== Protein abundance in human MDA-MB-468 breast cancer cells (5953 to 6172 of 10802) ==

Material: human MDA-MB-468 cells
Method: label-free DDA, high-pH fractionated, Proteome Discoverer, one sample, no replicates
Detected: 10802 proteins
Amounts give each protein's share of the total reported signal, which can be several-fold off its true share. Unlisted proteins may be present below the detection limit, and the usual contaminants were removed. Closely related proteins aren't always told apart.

VEZF1 (Vascular endothelial zinc finger 1): 9.4 ppm
RMND1 (Required for meiotic nuclear division protein 1 homolog): 9.4 ppm
USF1 (Upstream stimulatory factor 1): 9.4 ppm
MAN2B2 (Epididymis-specific alpha-mannosidase): 9.4 ppm
ASB3 (Ankyrin repeat and SOCS box protein 3): 9.4 ppm
ANKRD46 (Ankyrin repeat domain-containing protein 46): 9.4 ppm
FBXL17 (F-box/LRR-repeat protein 17): 9.4 ppm
POLR2I (DNA-directed RNA polymerase II subunit RPB9): 9.4 ppm
CTDNEP1 (CTD nuclear envelope phosphatase 1): 9.4 ppm
UBAC1 (Ubiquitin-associated domain-containing protein 1): 9.4 ppm
SELENOT (Thioredoxin reductase-like selenoprotein T): 9.3 ppm
NEK4 (Serine/threonine-protein kinase Nek4): 9.3 ppm
MIEF1 (Mitochondrial dynamics protein MIEF1): 9.3 ppm
ZNF516 (Zinc finger protein 516): 9.3 ppm
EDRF1 (Erythroid differentiation-related factor 1): 9.3 ppm
KLK6 (Kallikrein-6): 9.3 ppm
RNF121 (E3 ubiquitin ligase RNF121): 9.3 ppm
NGRN (Neugrin): 9.3 ppm
RALGPS2 (Ras-specific guanine nucleotide-releasing factor RalGPS2): 9.3 ppm
FOXA1 (Hepatocyte nuclear factor 3-alpha): 9.3 ppm
KLF16 (Krueppel-like factor 16): 9.3 ppm
FAM8A1 (Protein FAM8A1): 9.3 ppm
TP73 (Tumor protein p73): 9.3 ppm
TMUB2 (Transmembrane and ubiquitin-like domain-containing protein 2): 9.3 ppm
PTK2B (Protein-tyrosine kinase 2-beta): 9.3 ppm
TTC9 (Tetratricopeptide repeat protein 9A): 9.3 ppm
SV2A (Synaptic vesicle glycoprotein 2A): 9.3 ppm
CLASRP (CLK4-associating serine/arginine rich protein): 9.3 ppm
BLTP2 (Bridge-like lipid transfer protein family member 2): 9.3 ppm
ANKRD22 (Ankyrin repeat domain-containing protein 22): 9.3 ppm
CYTH2 (Cytohesin-2): 9.2 ppm
PCBD2 (Pterin-4-alpha-carbinolamine dehydratase 2): 9.2 ppm
RPGRIP1L (Protein fantom): 9.2 ppm
CTU1 (Cytoplasmic tRNA 2-thiolation protein 1): 9.2 ppm
CLN5 (Bis(monoacylglycero)phosphate synthase CLN5): 9.2 ppm
PRKAB1 (5'-AMP-activated protein kinase subunit beta-1): 9.2 ppm
TRAF3 (TNF receptor-associated factor 3): 9.2 ppm
DIPK2A (Divergent protein kinase domain 2A): 9.2 ppm
ARHGAP10 (Rho GTPase-activating protein 10): 9.2 ppm
PPRC1 (Peroxisome proliferator-activated receptor gamma coactivator-related protein 1): 9.2 ppm
R3HCC1L (Coiled-coil domain-containing protein R3HCC1L): 9.2 ppm
HDAC5 (Histone deacetylase 5): 9.2 ppm
FBXO9 (F-box only protein 9): 9.2 ppm
MRS2 (Magnesium transporter MRS2 homolog, mitochondrial): 9.2 ppm
ZMIZ1 (Zinc finger MIZ domain-containing protein 1): 9.2 ppm
TSPYL1 (Testis-specific Y-encoded-like protein 1): 9.2 ppm
POFUT2 (GDP-fucose protein O-fucosyltransferase 2): 9.2 ppm
TMEM259 (Membralin): 9.2 ppm
TCEAL1 (Transcription elongation factor A protein-like 1): 9.2 ppm
PAN3 (PAN2-PAN3 deadenylation complex subunit PAN3): 9.2 ppm
NDFIP2 (NEDD4 family-interacting protein 2): 9.1 ppm
IGFBP3 (Insulin-like growth factor-binding protein 3): 9.1 ppm
PLD2 (Phospholipase D2): 9.1 ppm
PRMT6 (Protein arginine N-methyltransferase 6): 9.1 ppm
ATRN (Attractin): 9.1 ppm
CCDC14 (Coiled-coil domain-containing protein 14): 9.1 ppm
AKTIP (AKT-interacting protein): 9.1 ppm
ATP13A2 (Polyamine-transporting ATPase 13A2): 9.1 ppm
GGNBP2 (Gametogenetin-binding protein 2): 9.1 ppm
RAD54L (DNA repair and recombination protein RAD54-like): 9.1 ppm
CLDN10 (Claudin-10): 9.1 ppm
DPP8 (Dipeptidyl peptidase 8): 9.1 ppm
SUMO3 (Small ubiquitin-related modifier 3): 9.1 ppm
SAV1 (Protein salvador homolog 1): 9.1 ppm
CHPF (Chondroitin sulfate synthase 2): 9.1 ppm
STIL (SCL-interrupting locus protein): 9.1 ppm
SBF2 (Myotubularin-related protein 13): 9.1 ppm
MT-ND5 (NADH-ubiquinone oxidoreductase chain 5): 9.1 ppm
MCM10 (Protein MCM10 homolog): 9.1 ppm
PHYH (Phytanoyl-CoA dioxygenase, peroxisomal): 9.1 ppm
TFCP2L1 (Transcription factor CP2-like protein 1): 9.1 ppm
ESRRA (Steroid hormone receptor ERR1): 9.1 ppm
CENPK (Centromere protein K): 9.1 ppm
ADARB1 (Double-stranded RNA-specific editase 1): 9.1 ppm
B4GALT7 (Beta-1,4-galactosyltransferase 7): 9.1 ppm
BET1L (BET1-like protein): 9.1 ppm
NEURL4 (Neuralized-like protein 4): 9.1 ppm
VTI1A (Vesicle transport through interaction with t-SNAREs homolog 1A): 9.1 ppm
BLZF1 (Golgin-45): 9.1 ppm
TMCO3 (Transmembrane and coiled-coil domain-containing protein 3): 9.1 ppm
DMXL2 (DmX-like protein 2): 9.1 ppm
ILRUN (Protein ILRUN): 9.1 ppm
RBM41 (RNA-binding protein 41): 9.1 ppm
TBC1D20 (TBC1 domain family member 20): 9.1 ppm
POLL (DNA polymerase lambda): 9.1 ppm
DPH7 (Diphthine methyltransferase): 9.1 ppm
SLC12A9 (Solute carrier family 12 member 9): 9.1 ppm
PBDC1 (Protein PBDC1): 9 ppm
CRTC3 (CREB-regulated transcription coactivator 3): 9 ppm
ENGASE (Cytosolic endo-beta-N-acetylglucosaminidase): 9 ppm
RAD18 (E3 ubiquitin-protein ligase RAD18): 9 ppm
JMY (Junction-mediating and -regulatory protein): 9 ppm
TMEM63B (Mechanosensitive cation channel TMEM63B): 9 ppm
ERCC1 (DNA excision repair protein ERCC-1): 9 ppm
TMEM160 (Transmembrane protein 160): 9 ppm
NSMCE2 (E3 SUMO-protein ligase NSE2): 9 ppm
CNOT6L (CCR4-NOT transcription complex subunit 6-like): 9 ppm
DPH2 (2-(3-amino-3-carboxypropyl)histidine synthase subunit 2): 9 ppm
ISCA1 (Iron-sulfur cluster assembly 1 homolog, mitochondrial): 9 ppm
SDC4 (Syndecan-4): 9 ppm
INPP1 (Inositol polyphosphate 1-phosphatase): 9 ppm
ING3 (Inhibitor of growth protein 3): 9 ppm
SLC11A2 (Natural resistance-associated macrophage protein 2): 9 ppm
NAB1 (NGFI-A-binding protein 1): 9 ppm
PLEKHA3 (Pleckstrin homology domain-containing family A member 3): 9 ppm
SNX33 (Sorting nexin-33): 9 ppm
PDE3A (cGMP-inhibited 3',5'-cyclic phosphodiesterase 3A): 9 ppm
PCYT1A (Choline-phosphate cytidylyltransferase A): 9 ppm
PIAS4 (E3 SUMO-protein ligase PIAS4): 8.9 ppm
COCH (Cochlin): 8.9 ppm
ST3GAL1 (CMP-N-acetylneuraminate-beta-galactosamide-alpha-2,3-sialyltransferase 1): 8.9 ppm
UVRAG (UV radiation resistance-associated gene protein): 8.9 ppm
SLC38A10 (Solute carrier family 38 member 10): 8.9 ppm
UBXN2A (UBX domain-containing protein 2A): 8.9 ppm
TTI2 (TELO2-interacting protein 2): 8.9 ppm
ORMDL1 (ORM1-like protein 1): 8.9 ppm
NSMAF (Protein FAN): 8.9 ppm
PIAS2 (E3 SUMO-protein ligase PIAS2): 8.9 ppm
SLC39A6 (Zinc transporter ZIP6): 8.9 ppm
PIK3C2B (Phosphatidylinositol 4-phosphate 3-kinase C2 domain-containing subunit beta): 8.9 ppm
FOXP4 (Forkhead box protein P4): 8.8 ppm
CIAO3 (Cytosolic iron-sulfur assembly component 3): 8.8 ppm
BCL2L12 (Bcl-2-like protein 12): 8.8 ppm
NRDE2 (Nuclear exosome regulator NRDE2): 8.8 ppm
HAUS8 (HAUS augmin-like complex subunit 8): 8.8 ppm
COMMD5 (COMM domain-containing protein 5): 8.8 ppm
SLC25A30 (Kidney mitochondrial carrier protein 1): 8.8 ppm
PCNX3 (Pecanex-like protein 3): 8.8 ppm
TCHP (Trichoplein keratin filament-binding protein): 8.8 ppm
SAP30L (Histone deacetylase complex subunit SAP30L): 8.8 ppm
ATL1 (Atlastin-1): 8.8 ppm
MIB2 (E3 ubiquitin-protein ligase MIB2): 8.8 ppm
DHX40 (Probable ATP-dependent RNA helicase DHX40): 8.8 ppm
BET1 (BET1 homolog): 8.8 ppm
UBE2E2 (Ubiquitin-conjugating enzyme E2 E2): 8.8 ppm
CMBL (Carboxymethylenebutenolidase homolog): 8.8 ppm
EXTL2 (Exostosin-like 2): 8.8 ppm
BRAP (BRCA1-associated protein): 8.8 ppm
SMYD4 (Protein-lysine N-methyltransferase SMYD4): 8.8 ppm
PPP1R9A (Neurabin-1): 8.8 ppm
RAD54B (DNA repair and recombination protein RAD54B): 8.8 ppm
SENP1 (Sentrin-specific protease 1): 8.7 ppm
PAH (Phenylalanine-4-hydroxylase): 8.7 ppm
MAPRE3 (Microtubule-associated protein RP/EB family member 3): 8.7 ppm
IRF2 (Interferon regulatory factor 2): 8.7 ppm
FRMD4A (FERM domain-containing protein 4A): 8.7 ppm
TRPV2 (Transient receptor potential cation channel subfamily V member 2): 8.7 ppm
ITGA5 (Integrin alpha-5): 8.7 ppm
CEP78 (Centrosomal protein of 78 kDa): 8.7 ppm
KRAS (GTPase KRas): 8.7 ppm
SGSH (N-sulphoglucosamine sulphohydrolase): 8.7 ppm
SUPT7L (STAGA complex 65 subunit gamma): 8.7 ppm
PDZD11 (PDZ domain-containing protein 11): 8.7 ppm
MLLT1 (Protein ENL): 8.7 ppm
CCN1 (CCN family member 1): 8.7 ppm
ZBTB8OS (Protein archease): 8.7 ppm
ERBB3 (Receptor tyrosine-protein kinase erbB-3): 8.7 ppm
ZC3H8 (Zinc finger CCCH domain-containing protein 8): 8.7 ppm
SC5D (Lathosterol oxidase): 8.7 ppm
EPN2 (Epsin-2): 8.6 ppm
LPIN1 (Phosphatidate phosphatase LPIN1): 8.6 ppm
PPP1R3D (Protein phosphatase 1 regulatory subunit 3D): 8.6 ppm
PYROXD1 (Pyridine nucleotide-disulfide oxidoreductase domain-containing protein 1): 8.6 ppm
USP32 (Ubiquitin carboxyl-terminal hydrolase 32): 8.6 ppm
LIPE (Hormone-sensitive lipase): 8.6 ppm
SLC5A1 (Sodium/glucose cotransporter 1): 8.6 ppm
PISD (Phosphatidylserine decarboxylase proenzyme, mitochondrial): 8.6 ppm
CPEB4 (Cytoplasmic polyadenylation element-binding protein 4): 8.6 ppm
VLDLR (Very low-density lipoprotein receptor): 8.6 ppm
SS18 (Protein SSXT): 8.6 ppm
MEX3D (RNA-binding protein MEX3D): 8.6 ppm
GALNT4 (Polypeptide N-acetylgalactosaminyltransferase 4): 8.6 ppm
MIS18BP1 (Mis18-binding protein 1): 8.6 ppm
MAB21L4 (Protein mab-21-like 4): 8.5 ppm
SOX13 (Transcription factor SOX-13): 8.5 ppm
MED31 (Mediator of RNA polymerase II transcription subunit 31): 8.5 ppm
SUPT20H (Transcription factor SPT20 homolog): 8.5 ppm
KANSL3 (KAT8 regulatory NSL complex subunit 3): 8.5 ppm
ZFAND2B (AN1-type zinc finger protein 2B): 8.5 ppm
RBM38 (RNA-binding protein 38): 8.5 ppm
RPS4Y1 (Small ribosomal subunit protein eS4, Y isoform 1): 8.5 ppm
ARID3B (AT-rich interactive domain-containing protein 3B): 8.5 ppm
SLC25A35 (Solute carrier family 25 member 35): 8.5 ppm
WASHC2C (WASH complex subunit 2C): 8.5 ppm
TSC22D3 (TSC22 domain family protein 3): 8.5 ppm
MED29 (Mediator of RNA polymerase II transcription subunit 29): 8.5 ppm
EEF1AKMT4 (EEF1A lysine methyltransferase 4): 8.5 ppm
TCF3 (Transcription factor E2-alpha): 8.5 ppm
GLYR1 (Cytokine-like nuclear factor N-PAC): 8.5 ppm
ARSA (Arylsulfatase A): 8.5 ppm
CDK11B (Cyclin-dependent kinase 11B): 8.5 ppm
SIK2 (Serine/threonine-protein kinase SIK2): 8.5 ppm
EYA3 (Protein phosphatase EYA3): 8.5 ppm
DHX32 (Putative pre-mRNA-splicing factor ATP-dependent RNA helicase DHX32): 8.5 ppm
BRPF1 (Peregrin): 8.5 ppm
MTMR4 (Phosphatidylinositol-3,5-bisphosphate 3-phosphatase MTMR4): 8.4 ppm
KANSL2 (KAT8 regulatory NSL complex subunit 2): 8.4 ppm
ERCC6 (DNA excision repair protein ERCC-6): 8.4 ppm
PACS2 (Phosphofurin acidic cluster sorting protein 2): 8.4 ppm
KIF18B (Kinesin-like protein KIF18B): 8.4 ppm
MRPL35 (Large ribosomal subunit protein bL35m): 8.4 ppm
MRNIP (MRN complex-interacting protein): 8.4 ppm
LRRC8C (Volume-regulated anion channel subunit LRRC8C): 8.4 ppm
PAFAH2 (Platelet-activating factor acetylhydrolase 2, cytoplasmic): 8.4 ppm
USP22 (Ubiquitin carboxyl-terminal hydrolase 22): 8.4 ppm
CAPS (Calcyphosin): 8.4 ppm
FHIP1B (FHF complex subunit HOOK-interacting protein 1B): 8.4 ppm
NEO1 (Neogenin): 8.4 ppm
FLVCR1 (Choline/ethanolamine transporter FLVCR1): 8.4 ppm
PLEKHA5 (Pleckstrin homology domain-containing family A member 5): 8.3 ppm
SDCBP (Syntenin-1): 8.3 ppm
TMEM97 (Sigma intracellular receptor 2): 8.3 ppm
FAHD1 (Oxaloacetate tautomerase FAHD1, mitochondrial): 8.3 ppm
ASXL2 (Putative Polycomb group protein ASXL2): 8.3 ppm
MPHOSPH6 (M-phase phosphoprotein 6): 8.3 ppm
ZNF768 (Zinc finger protein 768): 8.3 ppm
ASB1 (Ankyrin repeat and SOCS box protein 1): 8.3 ppm
CCNL1 (Cyclin-L1): 8.3 ppm
SYNJ2 (Synaptojanin-2): 8.3 ppm
VAMP2 (Vesicle-associated membrane protein 2): 8.3 ppm